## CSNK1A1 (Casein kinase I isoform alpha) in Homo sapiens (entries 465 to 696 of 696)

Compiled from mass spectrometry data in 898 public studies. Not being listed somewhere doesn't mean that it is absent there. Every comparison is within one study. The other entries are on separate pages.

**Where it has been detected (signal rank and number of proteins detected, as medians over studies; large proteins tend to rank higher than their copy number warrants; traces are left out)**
middle temporal gyrus [#2100 of 3200 (1 study)]
LNCaP AI cells [#3100 of 6700 (1 study)]
thoracic aorta [#3100 of 6800 (1 study)]
brainstem [#2400 of 4000 (1 study)]
olfactory bulb [#2200 of 3300 (1 study)]
kidney tubules [#2700 of 5000 (1 study)]
neuroepithelial stem cells [#2100 of 3200 (1 study)]
colon mucosa [#2200 of 3300 (1 study)]
HEL cells [#2800 of 5500 (1 study)]
primary hepatocytes [#2800 of 5400 (2 studies, 2700 to 2900)]
skeletal muscle myotubes [#2200 of 3300 (1 study)]
prefrontal cortex [#3500 of 8500 (1 study)]
colorectal adenoma [#2800 of 5200 (2 studies, 2300 to 3200)]
renal proximal tubular epithelial cells (Homo sapiens with BK polyomavirus) [#3300 of 7500 (1 study)]
carotid atherosclerotic plaque [#2500 of 4400 (1 study)]
cerebellum [#2200 of 3300 (2 studies, 1900 to 2500)]
soleus muscle [#2300 of 3600 (1 study)]
KBM-7 cells [#3300 of 7500 (1 study)]
iPSC-derived cortical neurons [#2900 of 5500 (2 studies, 2700 to 3000)]
C3A cells [#2300 of 3400 (1 study)]
lentoid bodies [#3600 of 8700 (1 study)]
sensorimotor cortex [#2200 of 3200 (1 study)]
myoblasts (Homo sapiens with Zika virus) [#2200 of 3300 (1 study)]
peripheral blood leukemia cells [#3000 of 5600 (1 study)]
iPSC-derived macrophages [#3300 of 7200 (2 studies, 1800 to 4900)]
naive pluripotent stem cells [#2600 of 4300 (1 study)]
renal proximal tubular epithelial cells [#3500 of 7500 (1 study)]
kidney [#2700 of 4500 (3 studies, 2200 to 2700)]
SK-HEP-1 cells [#2400 of 3600 (1 study)]
LGG275 astrocytoma cells [#3000 of 5300 (1 study)]
mesenchymal stem cells [#3400 of 6900 (2 studies, 2800 to 4000)]
brain organoids (Homo sapiens with Oropouche virus) [#3000 of 5200 (1 study)]
neutrophils [#2900 of 5000 (1 study)]
peripheral blood mononuclear cells [#3200 of 6100 (4 studies, 3100 to 4000)]
aortic smooth muscle cells [#3000 of 5300 (1 study)]
cerebral cortex [#3100 of 5500 (4 studies, 2600 to 3300)]
liver [#2900 of 5000 (12 studies, middle half 2300 to 3200)]
KMS-34 cells [#2900 of 4700 (1 study)]
memory T cells [#3100 of 5500 (1 study)]
CA1 region of hippocampus [#3100 of 5300 (1 study)]
Ewing sarcoma xenograft tumors (Homo sapiens with Mus musculus) [#3100 of 5600 (1 study)]
embryoid bodies [#2900 of 4700 (1 study)]
KGN cells [#2800 of 4600 (2 studies, 2500 to 3200)]
myotubes [#2900 of 4800 (1 study)]
cholangiocytes [#3700 of 7500 (1 study)]
naive T cells [#3200 of 5400 (1 study)]
perirhinal cortex [#3000 of 4900 (1 study)]
nasal mucosa [#2700 of 4000 (1 study)]
U251 cells [#3500 of 6600 (2 studies, 2300 to 4700)]
bile duct [#2900 of 4600 (1 study)]
CD34+ hematopoietic stem/progenitor cells [#3600 of 7000 (1 study)]
CD4+ CAR-T cells [#3100 of 5100 (1 study)]
NBL-S cells [#2700 of 3900 (1 study)]
pancreatic neuroendocrine neoplasm [#3700 of 7000 (1 study)]
HK-2 cells (Homo sapiens with Severe acute respiratory syndrome coronavirus 2) [#2900 of 4300 (1 study)]
dental pulp stem cells [#2900 of 4400 (1 study)]
monocyte-derived macrophages [#3400 of 5800 (5 studies, 2500 to 4400)]
HFFF-TERT fibroblasts (Homo sapiens with human cytomegalovirus) [#3900 of 7300 (1 study)]
EBC-1 cells [#3800 of 7100 (1 study)]
kidney organoids [#3000 of 4200 (1 study)]
bone marrow plasma cells [#3600 of 5900 (1 study)]
NCI-H929 cells [#4300 of 8500 (1 study)]
temporal cortex [#3200 of 4800 (2 studies, 3000 to 3500)]
entorhinal cortex [#3200 of 4800 (1 study)]
K029A cells [#3800 of 6600 (1 study)]
anterior lens capsule [#3500 of 5500 (1 study)]
hippocampus [#3600 of 5300 (1 study)]
lung tumor [#4000 of 6800 (2 studies, 3900 to 4200)]
JJN-3 cells [#4800 of 8400 (1 study)]

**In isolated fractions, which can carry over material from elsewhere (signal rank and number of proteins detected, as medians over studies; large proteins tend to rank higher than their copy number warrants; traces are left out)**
keratinocytes, integrin adhesion complexes [#200 of 1500 (1 study)]
HEK293T cells, microsomes [#660 of 6400 (1 study)]
PANC-1 cells, extracellular vesicles [#470 of 2500 (1 study)]
KE-37 cells, centrosomes [#550 of 3000 (1 study)]
foreskin fibroblasts, nucleus [#710 of 4500 (1 study)]
HIPEC cells, extracellular vesicles [#520 of 2200 (1 study)]
BLaER1 cells, chromatin [#790 of 4800 (1 study)]
HEK293T cells, lysosomes [#610 of 2700 (1 study)]
HAP1 cells, nucleus [#580 of 2400 (1 study)]
HCT116 cells, nucleus [#810 of 3700 (2 studies, 700 to 930)]
IMR-90 cells, insoluble fraction [#1200 of 7300 (1 study)]
HIPEC cells, extracellular vesicles (Homo sapiens with Human betaherpesvirus 5) [#670 of 2300 (1 study)]
metastatic melanoma tissue, extracellular vesicles [#1100 of 6000 (1 study)]
MCF7 cells, extracellular vesicles [#760 of 2600 (1 study)]
RPE1 cells, chromatin [#1100 of 4600 (1 study)]
HEK293F cells, nucleus [#1100 of 5100 (1 study)]
iPSC-derived cardiac fibroblast matrix, decellularized extracellular matrix [#1200 of 5700 (1 study)]
bronchial epithelial cells, mucus [#1000 of 4000 (1 study)]
engineered vascular tissue, ECM-enriched extract (guanidine) [#1500 of 7800 (1 study)]
foreskin fibroblasts, cytoplasm [#1300 of 5900 (1 study)]
PC-3 cells, membranes [#1200 of 4600 (1 study)]
amniotic fluid, extracellular vesicles [#1100 of 4100 (2 studies, 860 to 1300)]
nasal epithelial cells, mucus [#1100 of 4000 (1 study)]
A549 cells, early endosomes (Homo sapiens with Influenza A virus) [#1800 of 7400 (1 study)]
A549 cells, late endosomes (Homo sapiens with Influenza A virus) [#1800 of 7200 (1 study)]
engineered vascular tissue, soluble extract [#2100 of 8100 (1 study)]
fibroblasts, organelles [#2000 of 6700 (1 study)]

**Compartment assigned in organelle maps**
nucleus [Flp-In 293 cells, HEK293 cells, CFBE41o- cells]
cytosol, including cytoskeleton [HCC827 cells, U251 cells]

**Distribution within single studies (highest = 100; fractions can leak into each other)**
upper aerodigestive tract cancer cell lines 100, stomach cancer cell lines 72, large intestine cancer cell lines 72, esophagus cancer cell lines 71, down to bone cancer cell lines 26
SU.86.86 cells 100, TT cells 55, KYSE-270 cells 51, COR-L24 cells 31
CAL-33 cells 100, SK-N-AS cells 25, Jurkat cells 24, HEK293T cells 24
HCT116 cells 100, RPE1 cells 63, HEK293T cells 60, U2OS cells 46
SNU-182 cells 100, PH5CH hepatocytes 80, HuH-6 cells 75, HuH-1 cells 69, down to SNU-387 cells 41
MCF7 cells 100, A431 cells 54, BLM cells 51, NCI-H1975 cells 49, down to K562 cells 28
SNU-182 cells 100, PH5CH cells 80, Huh-6 cells 75, PH5CM-LTb1 cells 71, down to SNU-387 cells 41
fractions of neural stem cells: nucleus 100, whole 49, cytosol 48
fractions of MDA-MB-231 cells: small extracellular vesicles 100, blebbisomes 89, motile vesicles 71, large extracellular vesicles 44

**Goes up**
paraquat (100 µM, 24 h) vs untreated, in primary human brain microvascular endothelial cells: 4-fold (n=3)
triple-negative breast tumor vs matched adjacent non-tumor tissue, in surgically resected breast tissue from patients with triple-negative breast cancer: 1.9-fold (n=9)
colon tumour vs non-tumour mucosa, in extracellular vesicles isolated from the interstitium of human colon tissue: 1.8-fold (n=10)
DAP5 shRNA knockdown vs non-targeting shRNA, in human H9 embryonic stem cells grown on Matrigel after passage on mouse feeder fibroblasts: 1.5-fold (n=4)
AAV5 triple transfection (72 h) vs mock transfection, in human FreeStyle 293-F (HEK293) suspension cells: 1.8-fold (n=3)
MLN4924 (2 µM, 24 h) vs DMSO, in human HEK293T cells: 1.6-fold (n=3)
day 40 neurons vs undifferentiated iPSCs, in human iPSC-derived NGN2-induced glial-free excitatory neurons (igNeurons) differentiated from iPSCs: 3.4-fold (n=3)
iPSC 201B7 vs parental dermal fibroblasts, in human induced pluripotent stem cells 201B7 vs human dermal fibroblasts HDF1388 in culture: 2.5-fold (n=3)
day 17 of differentiation vs day 0, in human induced pluripotent stem cells differentiated into keratinocytes in culture: 1.6-fold (n=5)
day 4 of differentiation vs day 0 iPSCs, in human Ff-I01 iPSCs differentiated into hepatocyte-like cells in 2D culture: 1.3-fold (n=2)
day 7 of differentiation vs day 0 iPSCs, in human Ff-I01 iPSCs differentiated into hepatocyte-like cells in 2D culture: 1.5-fold (n=3)
day 9 of differentiation vs day 0 iPSCs, in human Ff-I01 iPSCs differentiated into hepatocyte-like cells in 2D culture: 1.3-fold (n=3)
day 11 of differentiation vs day 0 iPSCs, in human Ff-I01 iPSCs differentiated into hepatocyte-like cells in 2D culture: 1.4-fold (n=3)
hepatocellular carcinoma tumor vs adjacent non-tumor tissue, in liver tissue from patients with hepatocellular carcinoma: 2.3-fold (n=124)
CPYPP (10 µM, 24 h) vs untreated, in human MDA-MB-435 cells: 2.2-fold (n=2)
long-term zinc treatment vs untreated, in human PC-3 prostate cancer cells: 1.5-fold (n=3)
retinoic acid in 10% FBS for 6 days vs undifferentiated, in human SH-SY5Y neuroblastoma cells: 1.6-fold (n=3)
periprosthetic joint infection vs non-infectious arthroplasty failure, in sonicate fluid from arthroplasty components removed at revision surgery from people: 2.1-fold (n=24)
reconditioning with whole blood vs decellularized, in tissue-engineered human veins: 1.9-fold (n=15)

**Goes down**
22Rv1 prostate cancer cells vs benign RWPE-1 cells, both in MEM, in human 22Rv1 prostate cancer cells vs human RWPE-1 benign prostate epithelial cells: 2.3-fold (n=3)
dBET6-resistant vs parental, in human A1847 ovarian cancer cells: 1.6-fold (n=4)
CR-1-31-B (10 nM, 36 h) vs DMSO, in BRAF-inhibitor-resistant human A375R melanoma cells selected with PLX4032: 1.7-fold (n=4)
PR8 wild-type influenza A virus infection vs mock, in human A549 cells: 1.6-fold (n=6)
PR8 virus with NS1 F103/M106 infection vs mock, in human A549 cells: 1.6-fold (n=6)
interferon alpha (500 U/mL, 16 h) vs untreated, in eGFP-expressing cells, in human A549 cells with doxycycline-induced expression of a V5-tagged protein: 2.2-fold (n=3)
Crohn's disease affected area vs control, in ascending colon biopsies from pediatric patients: 2.9-fold (n=32)
ML-792 (SUMOi) vs DMSO, 24 h after induction, in chromatin fraction of human BLaER1 cells: 1.6-fold (n=3)
prototypic OROV BeAn infection vs mock, in brain organoids derived from human induced pluripotent stem cells: 1.8-fold (n=3)
novel reassortant OROV infection vs mock, in brain organoids derived from human induced pluripotent stem cells: 1.6-fold (n=3)
BT-549 triple-negative breast cancer cells vs non-tumorigenic MCF-10A cells, in human BT-549 breast cancer cells vs human MCF-10A breast epithelial cells: 1.7-fold (n=9)
TWS119 (7 µmol/L) vs DMSO, in chronically stimulated human primary CD8+ T cells expanded in culture: 1.6-fold (n=3)
60 days of differentiation vs undifferentiated stem cells, in human neocortex-derived neuroepithelial stem cell cultures: 2.1-fold (n=3)
120 days of differentiation vs undifferentiated stem cells, in human neocortex-derived neuroepithelial stem cell cultures: 2.3-fold (n=2)
Barrett's esophagus vs normal esophagus, in esophageal biopsies from humans: 1.7-fold (n=5)
MRPS27 knockout vs wild type, in human HEK293 cells: 1.5-fold (n=4)
BI03058451 (1 µM, 24 h) vs DMSO, in human HEK293 cells: 4.3-fold (n=3)
CC-885 (1 µM, 24 h) vs DMSO, in human HEK293 cells: 2.1-fold (n=3)
MVA infection with cytosine arabinoside (18 h) vs mock-infected, in human HFFF-TERT telomerase-immortalised foreskin fibroblasts: 1.4-fold (n=2)
DMAG-17 (3 days) vs untreated, in proliferative early-passage human IMR90 lung fibroblasts: 2.1-fold (n=3)
day 1 vs day 0 of neuronal differentiation, in H9 human embryonic stem cells differentiating into induced neurons by NGN2 induction: 1.3-fold (n=2)
day 2 vs day 0 of neuronal differentiation, in H9 human embryonic stem cells differentiating into induced neurons by NGN2 induction: 1.5-fold (n=2)
day 4 vs day 0 of neuronal differentiation, in H9 human embryonic stem cells differentiating into induced neurons by NGN2 induction: 1.6-fold (n=2)
day 6 vs day 0 of neuronal differentiation, in H9 human embryonic stem cells differentiating into induced neurons by NGN2 induction: 1.6-fold (n=2); this study has 3 more such comparisons
Crohn's disease vs healthy control, in intestinal biopsies (ileum or colon) from newly diagnosed, treatment-naive patients and healthy controls: 1.7-fold (n=67)
hepatocellular carcinoma vs intrahepatic cholangiocarcinoma on normal liver, in fresh-frozen tumour tissue from patients with liver or bile duct cancers: 3.8-fold (n=6)
LNCaP prostate cancer cells vs benign RWPE-1 cells, both in MEM, in human LNCaP prostate cancer cells vs human RWPE-1 benign prostate epithelial cells: 3-fold (n=3)
STARD7 shRNA knockdown vs control shRNA, in human MCF7 breast cancer cells: 1.6-fold (n=3)
palbociclib (7 days) vs DMSO, in serum-containing medium, in human MDA-MB-231 breast cancer cells: 1.3-fold (n=2)
MDA-MB-231 triple-negative breast cancer cells vs non-tumorigenic MCF-10A cells, in human MDA-MB-231 breast cancer cells vs human MCF-10A breast epithelial cells: 1.6-fold (n=9)
doxycycline-induced EWSR1-FLI1 knockdown vs untreated, in human MHH-ES-1 Ewing sarcoma cells with doxycycline-inducible EWSR1-FLI1 shRNA: 1.9-fold (n=3)
PC3 prostate cancer cells vs benign RWPE-1 cells, both in MEM, in human PC3 prostate cancer cells vs human RWPE-1 benign prostate epithelial cells: 2.2-fold (n=3)
day 8 vs day 0 of neuronal induction, 2D culture, in human ReNcell neural stem cells differentiated into neurons: 1.3-fold (n=2)
day 18 vs day 0 of neuronal induction, 2D culture, in human ReNcell neural stem cells differentiated into neurons: 1.4-fold (n=2)
Semliki Forest virus infection vs mock, in human THP-1 cells: 1.5-fold (n=4)
aging vs control, in human WI-38 fibroblast cells: 1.6-fold

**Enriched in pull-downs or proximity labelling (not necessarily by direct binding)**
CAR-BirA BioID vs control construct, in streptavidin pull-downs from human 16HBE bronchial epithelial cells: 11-fold (n=4)
3xFLAG-AMBRA1 pull-down vs 3xFLAG alone, both with pevonedistat, in anti-FLAG pull-downs from human BT-12 atypical teratoid rhabdoid tumor cells: 3.8-fold (n=5)
3xFLAG-AMBRA1 pull-down vs 3xFLAG alone, in anti-FLAG pull-downs from human BT-16 atypical teratoid rhabdoid tumor cells: 2.5-fold (n=5)
3xFLAG-AMBRA1 pull-down vs 3xFLAG alone, both with pevonedistat, in anti-FLAG pull-downs from human BT-16 atypical teratoid rhabdoid tumor cells: 3.9-fold (n=5)
3xFLAG-AMBRA1 pull-down vs 3xFLAG alone, in anti-FLAG pull-downs from human CHLA-06 atypical teratoid rhabdoid tumor cells: 2.4-fold (n=5)
3xFLAG-AMBRA1 pull-down vs 3xFLAG alone, in anti-FLAG pull-downs from human CHLA-266 atypical teratoid rhabdoid tumor cells: 2.5-fold (n=5)
3xFLAG-AMBRA1 pull-down vs 3xFLAG alone, both with pevonedistat, in anti-FLAG pull-downs from human CHLA-266 atypical teratoid rhabdoid tumor cells: 4.5-fold (n=5)
biotin labeling vs no biotin, both after bafilomycin A1 pretreatment, in streptavidin pull-downs from human cells expressing miniTurbo-OPTN-GFP: 14-fold (n=4)
wild-type (0 h) CK1α pull-down vs CK1α knockout, in anti-CK1α immunoprecipitates from human cultured cells: 80-fold (n=4)
wild-type (2 h) CK1α pull-down vs CK1α knockout, in anti-CK1α immunoprecipitates from human cultured cells: 88-fold (n=4)
LNA phosphorothioate SSO pull-down vs beads alone, in streptavidin bead pull-downs from lysates of differentiated human KM571 muscle cells: quantified only in LNA SSO (n=3)
2'MOE phosphorothioate SSO pull-down vs beads alone, in streptavidin bead pull-downs from lysates of differentiated human KM571 muscle cells: quantified only in 2'MOE SSO (n=3)
tcDNA phosphorothioate SSO pull-down vs beads alone, in streptavidin bead pull-downs from lysates of differentiated human KM571 muscle cells: quantified only in tcDNA SSO (n=3)
tcDNA TSB-C1 pull-down vs beads alone, in streptavidin bead pull-downs from lysates of differentiated human KM571 muscle cells: quantified only in tcDNA TSB-C1 (n=3)
tcDNA TSB-T3 pull-down vs beads alone, in streptavidin bead pull-downs from lysates of differentiated human KM571 muscle cells: quantified only in tcDNA TSB-T3 (n=3)
x-alk-IAA probe with UV vs DMSO vehicle, in neutravidin pull-downs of clicked probe-labeled proteins from human epithelial cancer cells: 4.7-fold (n=4)
x-alk-IAA probe with UV vs without UV, in neutravidin pull-downs of clicked probe-labeled proteins from human epithelial cancer cells: 2.9-fold (n=4)
Kir2.1 wild-type BioID vs transmembrane control BioID, in BirA*-FLAG bait BioID streptavidin pull-downs from human Flp-In T-REx 293 cells: 6.2-fold (n=3)
FLAG-PYROXD1 pull-down vs parental control, with NADP+, in anti-FLAG immunoprecipitates from human HEK293 cells expressing FLAG-PYROXD1 vs anti-FLAG immunoprecipitates from human HEK293 cells (parental): 2.4-fold (n=3)
G74V FUBI-eS30-StHA pull-down vs HASt-GFP pull-down, in StrepTactin pull-downs from human HEK293 Flp-In T-REx cells: quantified only in G74V mutant (n=3)
SH-SZT2 pull-down (starved) vs SH-GFP pull-down, in anti-Strep pull-downs from human HEK293 Flp-In T-REx cells inducibly expressing SH-tagged bait: quantified only in SZT2 starved (n=6)
BioID2-RPA1 pull-down vs parental cells without bait, untreated, in streptavidin pull-downs of biotinylated proteins from human HEK293 Flp-In T-REx cells: quantified only in RPA1 untreated (n=3)
EGFP-MAST1 truncation mast27 pull-down vs EGFP alone, in GFP-Trap pull-downs from human HEK293 cells overexpressing EGFP-tagged constructs: 9.2-fold (n=3)
EGFP-MAST1 truncation mast116 pull-down vs EGFP alone, in GFP-Trap pull-downs from human HEK293 cells overexpressing EGFP-tagged constructs: 16-fold (n=3)
EGFP-MAST1 truncation mast168 pull-down vs EGFP alone, in GFP-Trap pull-downs from human HEK293 cells overexpressing EGFP-tagged constructs: 9.1-fold (n=3)
N-terminal BirA-PAX3-FOXO1 proximity labelling vs BirA alone, in streptavidin pull-downs of biotinylated proteins from human HEK293T cells: 6.2-fold (n=4)
C-terminal BirA-PAX3-FOXO1 proximity labelling vs BirA alone, in streptavidin pull-downs of biotinylated proteins from human HEK293T cells: 3-fold (n=4)
BioID2-LRRK2 pull-down vs BioID2 tag alone, in BioID2 streptavidin pull-downs from human HEK293T cells: 14-fold (n=9)
HA-FBXO31(ΔF-box, D334N) pull-down vs no-bait control, untreated cells, in anti-HA pull-downs from FBXO31-knockout human HEK293T cells expressing HA-FBXO31(ΔF-box, D334N) vs FBXO31-knockout human HEK293T cells without HA-tagged bait, anti-HA pull-downs: 4.1-fold (n=3)
MCP-BEL1-VP16x2 pull-down vs unfused MCP pull-down, in anti-FLAG pull-downs from human HEK293T cells expressing dCas9 and a CXCR4-targeting gRNA: quantified only in BEL1-VP16x2 (n=4)
MCP-VP16x2-BEL1 pull-down vs unfused MCP pull-down, in anti-FLAG pull-downs from human HEK293T cells expressing dCas9 and a CXCR4-targeting gRNA: quantified only in VP16x2-BEL1 (n=4)
MYB ChIP vs IgG ChIP, both dTAG-treated, in ChIP pull-downs of crosslinked chromatin from human Jurkat cells: quantified only in dTAG MYB (n=4)
StcE E447D pull-down vs unenriched lysate, in StcE E447D mucin pull-downs from human K562 leukemia cell lysate vs human K562 leukemia cell lysate: 7.2-fold (n=3)
AS25 monobody pull-down vs HA4 Y87A control monobody pull-down, in streptavidin pull-downs with biotinylated monobodies from human K562 cell lysate: 2.5-fold (n=3)
STAT1-TurboID vs TurboID-GFP, no IFN-α2, in streptavidin pull-downs of biotinylated proteins from human MRC-5/hTERT lung fibroblasts expressing TurboID fusions: 13-fold (n=3)
1 µM XO44 probe vs no probe (DMSO only), in XO44 probe pull-downs from human MV4-11 cells: 2.9-fold (n=2)
673A-MA probe pull-down vs DMSO no-probe control, in streptavidin pull-downs from human cells with doxycycline-induced NRAS Q61R expression after 14 days of senescence induction: quantified only in 673A-MA probe (n=4)
ARID1A antibody pull-down vs IgG control, in anti-ARID1A co-immunoprecipitations from human UROtsa urothelial cells: 3-fold (n=3)

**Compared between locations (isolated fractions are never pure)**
density fraction 4 (endo-lysosomal-enriched EVs) vs fraction 1 (plasma membrane-enriched EVs), in extracellular vesicles isolated by density gradient from postmortem brain tissue of individuals with Alzheimer's disease: 2.1-fold higher (n=8)
nucleus vs cytosol, resting cells, in Homo sapiens CD4+ T cells: 1.7-fold higher (n=3)
nucleus vs cytoplasm in mock-infected cells, in Homo sapiens cultured cells: 4.7-fold higher (n=4)
cultured fibroblasts vs cultured keratinocytes, in Homo sapiens: 2.4-fold lower (n=5)
exomeres vs extracellular vesicle pellet, 2D culture, in conditioned medium of human DiFi colorectal cancer cells: quantified only in EV pellet 2D (n=3)
supermeres vs extracellular vesicle pellet, 2D culture, in conditioned medium of human DiFi colorectal cancer cells: 8.2-fold lower (n=3)
nuclear vs cytoplasmic fraction, mock-infected, in Homo sapiens foreskin fibroblasts: 2.6-fold higher (n=3)
nuclear fraction vs cytoplasmic fraction, in Homo sapiens HEK293F cells: 2.8-fold higher (n=4)
microsomes vs cell lysate, in human HEK293T cells expressing cleavable epitope-tagged REEP5: 1.4-fold higher (n=3)
HLE cells vs PH5CH hepatocytes, in Homo sapiens: 1.7-fold lower (n=3)
nucleus vs whole cell input, in human neural stem cells: 1.9-fold higher (n=4)
nucleus vs cytosol, in human neural stem cells: 2-fold higher (n=4)
SCC-25 cells vs HSC-6 cells, in Homo sapiens: 1.8-fold higher (n=3)
extracellular vesicles vs whole cell lysate, in Homo sapiens trophectoderm stem cells: 1.7-fold higher (n=6)

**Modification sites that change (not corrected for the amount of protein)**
K62 ubiquitylation (GlyGly on lysine) (P48729): atrial fibrillation vs sinus rhythm, in left atrial appendage tissue of patients undergoing cardiac valve surgery: 1.5-fold lower (n=3)
S312 phosphorylation (P48729): vvDD-IL2 vaccinia virus infection vs mock, in human PANC-1 pancreatic carcinoma cells: 1.9-fold higher (n=4)
S313 phosphorylation (P48729): 10% serum (10 min) vs untreated, in human DLD-1 cells: 15-fold lower (n=4)
S313 phosphorylation (P48729): DYRK1A(WT)-SFB overexpression vs parental, in human RPE-1 retinal pigment epithelial cells: 1.4-fold lower (n=4)
T321 phosphorylation (P48729): CT45 siRNA vs control siRNA, untreated, in human 59M ovarian cancer cells: 2.1-fold higher (n=4)
T321 phosphorylation (P48729): HBSS starvation (1 h) vs fed DMEM, in human A549 cells: 1.8-fold lower (n=6)
T321 phosphorylation (P48729): 30 min anti-IgM stimulation vs unstimulated, both with DMSO solvent, in human BL-2 Burkitt lymphoma cells: 2-fold lower (n=2)
T321 phosphorylation (P48729): CRP-XL (10 µg/ml, 5 min) vs resting, in washed blood platelets from healthy adult volunteers: 1.7-fold higher (n=5)
T321 phosphorylation (P48729): 10% serum (10 min) vs untreated, in human cardiac myocytes (HCM) in culture: 2.8-fold higher (n=4)
T321 phosphorylation (P48729): MRTX1257 (24 h) vs DMSO, in human NCI-H358 lung cancer cells: 1.5-fold lower (n=4)
T321 phosphorylation (P48729): MRTX1257 (24 h) vs DMSO, in human MIA PaCa-2 pancreatic cancer cells: 2-fold lower (n=4)
T321 phosphorylation (P48729): vvDD-IL2 vaccinia virus infection vs mock, in human PANC-1 pancreatic carcinoma cells: 1.4-fold lower (n=4)
T321 phosphorylation (P48729): USP7 inhibitor (4 h) vs untreated, in human retinal pigment epithelial cells: 1.3-fold higher (n=2)
T321 phosphorylation (P48729): okadaic acid vs untreated, in human retinal pigment epithelial cells: 2-fold higher (n=3)
T321 phosphorylation (P48729): DYRK1B-SFB overexpression (doxycycline, 36 h) vs DYRK1B control line, in human RPE1 epithelial cells: 1.9-fold higher (n=2)
T321 phosphorylation (P48729): LB-100 (4 µM, 12 h) vs untreated, in human SW-480 colorectal adenocarcinoma cells: 2.3-fold higher (n=4)
T321 phosphorylation (P48729): MRTX1257 (72 h) vs DMSO, in human SW837 colorectal cancer cells: 1.5-fold lower (n=4)
T321 phosphorylation (P48729): 10 µM ALGERNON (72 h) vs untreated, in human U251 glioblastoma cells: 2.4-fold higher (n=4)